== DNM2 (Dynamin-2), Homo sapiens (entries 1 to 286 of 1144) ==

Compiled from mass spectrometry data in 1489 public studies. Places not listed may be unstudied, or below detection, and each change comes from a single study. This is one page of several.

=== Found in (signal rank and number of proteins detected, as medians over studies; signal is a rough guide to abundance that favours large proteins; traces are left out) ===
temporal lobe [no. 120 of 3800 (1 study)]
UT-7 cells [no. 170 of 5900 (1 study)]
TEX cells [no. 220 of 6800 (1 study)]
parietal cortex [no. 170 of 3700 (1 study)]
intestinal epithelial cell monolayers [no. 210 of 5500 (1 study)]
organotypic epidermis [no. 250 of 6700 (1 study)]
RC-K8 cells [no. 290 of 7800 (1 study)]
LM2 cells [no. 280 of 7400 (1 study)]
intestinal organoid monolayers (Homo sapiens with microbial community) [no. 270 of 6300 (1 study)]
placental villi [no. 190 of 3200 (1 study)]
placental villi (Homo sapiens with Zika virus) [no. 190 of 3200 (1 study)]
low-grade serous ovarian cancer cells [no. 200 of 3400 (1 study)]
occipital cortex [no. 220 of 3800 (1 study)]
colon goblet cells [no. 290 of 6800 (1 study)]
MDA-MB-468 cells [no. 260 of 5600 (5 studies, 190 to 570)]
HCCLM3 cells [no. 270 of 5800 (1 study)]
pancreatic neuroendocrine neoplasm [no. 300 of 7000 (1 study)]
MDA-MB-231-LM2 cells [no. 270 of 5600 (1 study)]
T2 cells [no. 250 of 4700 (1 study)]
MCF7 and T47D cells [no. 320 of 7400 (1 study)]
OVSAHO cells [no. 270 of 5000 (1 study)]
MRC-5 cells (Homo sapiens with Simian adenovirus Y25 with Severe acute respiratory syndrome coronavirus 2) [no. 300 of 5900 (1 study)]
CHME3 cells [no. 240 of 3800 (1 study)]
COR-L24 cells [no. 370 of 8500 (1 study)]
iPSC-derived cardioids [no. 270 of 4600 (1 study)]
SKOV3-IP1 cells [no. 320 of 6300 (1 study)]
A673 cells [no. 310 of 5900 (2 studies, 100 to 520)]
NCI-H929 cells [no. 380 of 8500 (1 study)]
BT-474 cells [no. 320 of 5800 (4 studies, 120 to 700)]
BT-549 cells [no. 330 of 5900 (4 studies, 230 to 590)]
kidney tubular epithelial cells [no. 410 of 9200 (1 study)]
peripheral blood mononuclear cells [no. 330 of 5900 (5 studies, 230 to 880)]
Ewing sarcoma xenograft tumors (Homo sapiens with Mus musculus) [no. 320 of 5600 (1 study)]
iPSC-derived microglia [no. 300 of 4800 (4 studies, 210 to 790)]
HFFF-TERT fibroblasts (Homo sapiens with human cytomegalovirus) [no. 340 of 5800 (1 study)]
Hs 578T cells [no. 330 of 5600 (2 studies, 120 to 540)]
enteroids [no. 360 of 6300 (1 study)]
TIG-3 cells [no. 370 of 6700 (1 study)]
MCF7-TR cells [no. 250 of 3100 (1 study)]
SK-OV-3 cells [no. 300 of 4400 (4 studies, 240 to 770)]
lentoid bodies [no. 430 of 8700 (1 study)]
RT-112 cells [no. 240 of 2600 (1 study)]
HFE145 cells [no. 230 of 2400 (1 study)]
type 1 skeletal muscle fibers [no. 210 of 1900 (1 study)]
iPSC-derived retinal pigment epithelium [no. 430 of 7600 (1 study)]
OVCAR-8 cells [no. 390 of 6000 (3 studies, 360 to 950)]
luminal progenitor cells [no. 380 of 5800 (1 study)]
iPSC-derived macrophages [no. 340 of 4500 (4 studies, 270 to 560)]
HFFF2 cells (Homo sapiens with Human betaherpesvirus 5) [no. 420 of 6800 (1 study)]
stem cell-derived cerebral organoids [no. 380 of 5600 (1 study)]
JJN-3 cells [no. 470 of 8400 (1 study)]
kidney tubulointerstitium [no. 420 of 6800 (1 study)]
memory T cells [no. 380 of 5500 (1 study)]
KM12 cells [no. 390 of 5500 (2 studies, 380 to 390)]
RMG-1 cells [no. 260 of 2500 (1 study)]
RD cells (Homo sapiens with Enterovirus A71) [no. 270 of 2600 (1 study)]
pleura [no. 400 of 5500 (1 study)]
Hep3B2.1-7 cells [no. 430 of 6600 (1 study)]
ovarian clear cell carcinoma cells [no. 420 of 6100 (1 study)]
intervertebral disc [no. 200 of 1400 (1 study)]
NALM-6 cells [no. 500 of 8100 (1 study)]
iPSC-derived astrocytes (Homo sapiens with JC polyomavirus) [no. 480 of 7600 (1 study)]
OCI-Ly1 cells [no. 490 of 7900 (1 study)]
D283 Med cells [no. 550 of 9600 (1 study)]
SNU-423 cells [no. 460 of 6600 (1 study)]
SET-2 cells [no. 430 of 5900 (1 study)]
neutrophils [no. 300 of 2900 (5 studies, 190 to 390)]
placenta barrier model [no. 480 of 7000 (1 study)]
transplanted colon organoids [no. 400 of 4700 (1 study)]
CD4+CCR6+ T cells [no. 410 of 5000 (1 study)]
lymphoblastoid cells [no. 350 of 3600 (2 studies, 180 to 520)]
A-498 cells [no. 430 of 5300 (2 studies, 330 to 520)]
naive T cells [no. 430 of 5400 (1 study)]
MOLT-4 cells [no. 440 of 5600 (2 studies, 340 to 540)]
SW1990 cells [no. 500 of 7000 (1 study)]
cancer cell lines [no. 500 of 6900 (2 studies, 210 to 790)]
pancreatic ductal adenocarcinoma xenograft (Homo sapiens with Mus musculus) [no. 320 of 2800 (1 study)]
KG-1a cells [no. 460 of 6000 (1 study)]
trophoblast stem cells [no. 400 of 4400 (1 study)]
HMy2.C1R cells [no. 540 of 7700 (1 study)]
MV4-11 cells [no. 500 of 6700 (5 studies, 380 to 980)]
internal thoracic artery endothelial cells [no. 340 of 3000 (1 study)]
mammary epithelial and breast cancer cell lines [no. 410 of 4300 (1 study)]
conventional CD4+ T cells [no. 350 of 3000 (1 study)]
liver sinusoidal endothelial cells [no. 530 of 6800 (1 study)]
GSC456 glioblastoma stem cells [no. 540 of 7000 (1 study)]
bronchial epithelial cells (Homo sapiens with Severe acute respiratory syndrome coronavirus 2) [no. 480 of 5400 (1 study)]
GP2d cells [no. 520 of 6200 (1 study)]
retinal pigment epithelium [no. 560 of 7100 (1 study)]
HFFF2 cells [no. 540 of 6700 (1 study)]
NCI-H1975 cells [no. 490 of 5500 (2 studies, 340 to 640)]
pancreatic tumor [no. 580 of 7600 (3 studies, 560 to 1100)]
blood neutrophils [no. 410 of 3800 (9 studies, middle half 270 to 540)]
Ewing sarcoma cells [no. 570 of 7300 (1 study)]
induced regulatory T cells [no. 400 of 3500 (1 study)]
Kasumi-1 cells [no. 480 of 5000 (2 studies, 310 to 650)]
embryo [no. 230 of 1200 (1 study)]
tumor [no. 540 of 6200 (1 study)]
intervertebral disc (Homo sapiens with Mycobacterium tuberculosis) [no. 250 of 1400 (1 study)]
bronchial epithelial cells (Homo sapiens with Severe acute respiratory syndrome-related coronavirus) [no. 500 of 5400 (1 study)]
cultured breast cell line [no. 570 of 6900 (1 study)]
HEL92.1.7 cells [no. 520 of 5800 (1 study)]
KM12L4a cells [no. 520 of 5600 (1 study)]
SNU-C5 cells (Homo sapiens with Escherichia coli) [no. 660 of 9100 (1 study)]
KBM-7 cells [no. 600 of 7500 (1 study)]
SK-N-BE(2) cells (Homo sapiens with Human alphaherpesvirus 3) [no. 520 of 5600 (1 study)]
red blood cells [no. 200 of 840 (3 studies, 150 to 320)]
CD8+ CAR-T cells [no. 560 of 6400 (1 study)]
OCI-AML5 cells [no. 540 of 5900 (1 study)]
LS180 cells [no. 740 of 11000 (1 study)]
KCNR cells [no. 660 of 8700 (1 study)]
renal proximal tubular epithelial cells (Homo sapiens with BK polyomavirus) [no. 620 of 7500 (1 study)]
NCI-H660 cells [no. 690 of 9500 (1 study)]
NCM460 cells [no. 260 of 1300 (1 study)]
kidney tubules [no. 500 of 5000 (1 study)]
cortical plate [no. 360 of 2600 (1 study)]
renal proximal tubular epithelial cells [no. 620 of 7500 (1 study)]
colon organoids [no. 420 of 3300 (3 studies, 190 to 610)]
AsPC-1 cells [no. 450 of 4000 (3 studies, 390 to 550)]
SKM-1 cells [no. 560 of 6000 (1 study)]
T-ALL cells [no. 500 of 4800 (2 studies, 320 to 680)]
low-grade serous ovarian carcinoma cell lines [no. 540 of 5500 (1 study)]
regulatory T cells [no. 400 of 3100 (1 study)]
colon mucosa [no. 440 of 3700 (4 studies, 360 to 590)]
DU145 cells [no. 570 of 6200 (2 studies, 180 to 970)]
ME-1 cells [no. 550 of 5800 (1 study)]
gastric tumor tissue immune cells [no. 300 of 1600 (1 study)]
ML-2 cells [no. 560 of 5800 (1 study)]
skin organoid epidermis [no. 620 of 7100 (1 study)]
JeKo-1 cells [no. 540 of 5500 (1 study)]
CD3+ T cells [no. 410 of 3100 (1 study)]
lymphoma cell lines [no. 710 of 9100 (1 study)]
cultured cancer cells [no. 680 of 8300 (1 study)]
HK-2 cells (Homo sapiens with Severe acute respiratory syndrome coronavirus 2) [no. 490 of 4300 (1 study)]
Patu-T cells [no. 390 of 2800 (1 study)]
brain [no. 460 of 3800 (5 studies, 150 to 980)]
CD34+ hematopoietic stem/progenitor cells [no. 630 of 7000 (1 study)]
SNU-C5 cells [no. 670 of 8000 (1 study)]
H460 cells [no. 610 of 6500 (1 study)]
OE19 cells [no. 430 of 3200 (1 study)]
RS4;11 cells [no. 580 of 5800 (1 study)]
dermal microvascular endothelial cells [no. 620 of 6700 (2 studies, 470 to 770)]
NCI-H838 cells [no. 420 of 3100 (1 study)]
reticulocytes [no. 260 of 1200 (1 study)]
MM6 cells [no. 580 of 5900 (1 study)]
pancreatic tumor epithelium [no. 430 of 3200 (1 study)]
UPMM3 cells [no. 430 of 3200 (1 study)]
WaGa cells (Homo sapiens with Merkel cell polyomavirus) [no. 490 of 4200 (1 study)]
metastatic pancreatic ductal adenocarcinoma tumor [no. 640 of 7000 (1 study)]
endothelial cells [no. 400 of 2700 (2 studies, 300 to 500)]
SCC13 cells [no. 510 of 4400 (1 study)]
EOL-1 cells [no. 590 of 5900 (1 study)]
U1 cells (Homo sapiens with Human immunodeficiency virus 1) [no. 620 of 6400 (1 study)]
intrahepatic cholangiocarcinoma cell lines [no. 400 of 2700 (1 study)]
MKN45 cells [no. 380 of 2400 (1 study)]
endometrial organoids [no. 250 of 1100 (1 study)]
KYSE-270 cells [no. 700 of 8300 (1 study)]
MFM223 and MDA-MB-231 cells [no. 650 of 6900 (1 study)]
colon [no. 510 of 4300 (8 studies, middle half 480 to 660)]
colorectal cancer organoids [no. 530 of 4600 (4 studies, 430 to 800)]
MRC-5 cells [no. 540 of 4700 (2 studies, 300 to 770)]
ovarian carcinoma [no. 520 of 4400 (1 study)]
aortic smooth muscle cells [no. 570 of 5300 (1 study)]
differentiated neural progenitor cells [no. 600 of 5900 (1 study)]
UPMD2 cells [no. 440 of 3200 (1 study)]
colorectal adenoma [no. 570 of 5200 (2 studies, 490 to 650)]
bronchoalveolar lavage fluid [no. 540 of 4600 (1 study)]
SW480 and SW620 cells [no. 480 of 3700 (1 study)]
synovial fibroblasts [no. 620 of 6000 (1 study)]
bone marrow-derived mesenchymal stromal cells [no. 200 of 650 (1 study)]
osteosarcoma cells [no. 680 of 7100 (1 study)]
UPMM2 cells [no. 440 of 3000 (1 study)]
glioblastoma tumor [no. 460 of 3100 (1 study)]
OPM-2 cells [no. 730 of 8100 (1 study)]
IGROV1 cells [no. 590 of 5200 (1 study)]
SCaBER cells [no. 600 of 5400 (1 study)]
U937 cells [no. 620 of 5800 (5 studies, 460 to 1000)]
Caki-2 cells [no. 470 of 3300 (1 study)]
maternal-fetal contact region [no. 290 of 1200 (1 study)]
peripheral blood AML blasts [no. 610 of 5500 (1 study)]
acute myeloid leukemia cells [no. 540 of 4300 (1 study)]
Burkitt lymphoma tumor [no. 580 of 4900 (1 study)]
pancreatic duct-like organoids [no. 600 of 5200 (2 studies, 470 to 720)]
iPSC-derived cardiac cells [no. 690 of 6800 (1 study)]
kidney cortex [no. 500 of 3600 (2 studies, 440 to 560)]
BJ-5ta cells [no. 670 of 6400 (1 study)]
mature monocyte-derived dendritic cells (Homo sapiens with human herpesvirus 2) [no. 520 of 3800 (1 study)]
Panc 10.05 cells [no. 620 of 5500 (1 study)]
LP-1 cells [no. 760 of 8100 (1 study)]
THP-1 cells (Homo sapiens with Semliki Forest virus) [no. 590 of 4900 (1 study)]
breast cell lines [no. 410 of 2300 (1 study)]
microglia [no. 720 of 7200 (1 study)]
BT40 cells [no. 570 of 4600 (1 study)]
TT cells [no. 760 of 8100 (1 study)]
bone marrow reticulocytes [no. 350 of 1700 (1 study)]
gingival crevicular fluid [no. 250 of 880 (1 study)]
fibroblasts (Homo sapiens with Murine respirovirus) [no. 730 of 7300 (1 study)]
PC-3 cells [no. 610 of 5200 (9 studies, middle half 550 to 740)]
Mono-Mac-6 cells [no. 660 of 6000 (1 study)]
decidua [no. 370 of 1900 (1 study)]
MAST109 cells [no. 800 of 8700 (1 study)]
MEL202 R625G-DEG cells [no. 770 of 7900 (1 study)]
activated CD4+ T cells [no. 510 of 3400 (1 study)]
colorectal tumor [no. 550 of 4000 (5 studies, 290 to 1700)]
frontal cortex [no. 510 of 3500 (6 studies, 250 to 2000)]
iPSC-derived myoblasts [no. 660 of 5700 (1 study)]
craniopharyngioma [no. 520 of 3600 (1 study)]
A375 cells [no. 660 of 5800 (15 studies, middle half 480 to 930)]
osteoblasts [no. 730 of 7100 (1 study)]
NT2-D1 cells [no. 600 of 4800 (1 study)]
Ishikawa cells [no. 640 of 5400 (2 studies, 460 to 820)]
OECM-1 cells [no. 710 of 6700 (1 study)]
SK-N-BE(2) cells [no. 710 of 6600 (2 studies, 470 to 940)]
ventricular zone [no. 450 of 2600 (1 study)]
tumor pericytes [no. 660 of 5600 (1 study)]
CD4+ T cells [no. 630 of 5200 (4 studies, 470 to 1900)]
KM12C cells [no. 730 of 6800 (1 study)]
NB1 cells [no. 810 of 8300 (2 studies, 760 to 860)]
platelets [no. 500 of 3100 (7 studies, 290 to 620)]
BJ fibroblasts [no. 450 of 2500 (1 study)]
SU.86.86 cells [no. 800 of 7900 (1 study)]
brain microvascular endothelial cells [no. 630 of 4900 (5 studies, 540 to 1500)]
trophectoderm-like cells [no. 840 of 8600 (1 study)]
honeycomb cyst airway [no. 540 of 3500 (1 study)]
monocyte-derived mature dendritic cells (Homo sapiens with Human alphaherpesvirus 2) [no. 560 of 3900 (1 study)]
glomeruli [no. 530 of 3400 (2 studies, 280 to 790)]
glomerulus [no. 390 of 1900 (3 studies, 300 to 1800)]
SiHa cells (Homo sapiens with Human papillomavirus type 16) [no. 570 of 3900 (1 study)]
NCH82 cells [no. 460 of 2600 (1 study)]
medulla oblongata [no. 500 of 2900 (1 study)]
medulloblastoma tumor [no. 840 of 8300 (1 study)]
prostate cancer organoids [no. 780 of 7100 (1 study)]
DAOY cells [no. 710 of 5900 (2 studies, 700 to 720)]
LS1034 cells [no. 820 of 7900 (1 study)]
urothelial tumoroids [no. 570 of 3800 (1 study)]
NUGC-4 cells [no. 440 of 2300 (1 study)]
PL-21 cells [no. 700 of 5700 (1 study)]
thymus [no. 510 of 3100 (1 study)]
KM12SM cells [no. 760 of 6700 (1 study)]
fibroblasts (Homo sapiens with human cytomegalovirus) [no. 760 of 6600 (1 study)]
EA.hy926 cells [no. 830 of 7900 (2 studies, 720 to 930)]
A1847 cells [no. 620 of 4400 (1 study)]
lung tumor [no. 640 of 4700 (5 studies, 290 to 1200)]
dermal lymphatic endothelial cells [no. 640 of 4600 (1 study)]
blood platelets [no. 480 of 2600 (4 studies, 310 to 760)]
KURAMOCHI cells [no. 670 of 5100 (1 study)]
jejunal enteroids [no. 770 of 6700 (1 study)]
intermediate monocytes [no. 600 of 4100 (1 study)]
HepAD38 cells [no. 620 of 4400 (1 study)]
SW1463 cells [no. 880 of 8600 (1 study)]
U-87 MG cells [no. 680 of 5200 (4 studies, 630 to 900)]
myoblasts (Homo sapiens with Zika virus) [no. 540 of 3300 (1 study)]
1BR3-hTERT cells [no. 820 of 7400 (1 study)]
peripheral blood leukemia cells [no. 720 of 5600 (3 studies, 620 to 740)]
K029A cells [no. 780 of 6600 (1 study)]
PeTa cells [no. 580 of 3700 (1 study)]
MEG-01 cells [no. 820 of 7300 (2 studies, 680 to 950)]
monocytes (Homo sapiens with Zika virus) [no. 510 of 2800 (1 study)]
right atrium [no. 690 of 5200 (2 studies, 510 to 880)]
RPTEC/TERT1 cells [no. 550 of 3300 (2 studies, 460 to 650)]
cardiac organoids [no. 680 of 5000 (2 studies, 360 to 990)]
WM239A cells [no. 820 of 7200 (1 study)]
ARPE-19 cells [no. 780 of 6600 (2 studies, 590 to 970)]
HFF-1 cells (Homo sapiens with Human betaherpesvirus 5) [no. 690 of 5100 (1 study)]
Mast97 cells [no. 910 of 8700 (1 study)]
naive pluripotent stem cells [no. 640 of 4300 (1 study)]
blood [no. 450 of 2200 (2 studies, 290 to 620)]
giant cell tumor of bone cells [no. 820 of 7000 (1 study)]
H1299 cells [no. 830 of 7300 (3 studies, 600 to 900)]
KMS-34 cells [no. 670 of 4700 (1 study)]
limbal epithelial stem cells [no. 630 of 4100 (1 study)]
SW1710 cells [no. 490 of 2500 (1 study)]
KG-1 cells [no. 760 of 6000 (1 study)]
low-density neutrophils [no. 560 of 3200 (1 study)]
cancer-associated fibroblasts [no. 810 of 6700 (2 studies, 730 to 880)]
pericytes [no. 790 of 6500 (1 study)]
RCC4 cells [no. 780 of 6300 (1 study)]
WI-38 cells [no. 490 of 2500 (1 study)]
CaOV3 cells [no. 700 of 5000 (1 study)]
adrenal gland [no. 790 of 6300 (3 studies, 750 to 1100)]
MKL-1 cells (Homo sapiens with Merkel cell polyomavirus) [no. 620 of 3900 (1 study)]
UMRC-2 cells [no. 490 of 2400 (1 study)]
breast [no. 650 of 4200 (4 studies, 490 to 940)]
HPAF-II cells [no. 520 of 2700 (3 studies, 330 to 530)]
MDA-MB-231 cells [no. 640 of 4100 (40 studies, middle half 460 to 840)]
SEM cells [no. 900 of 8100 (1 study)]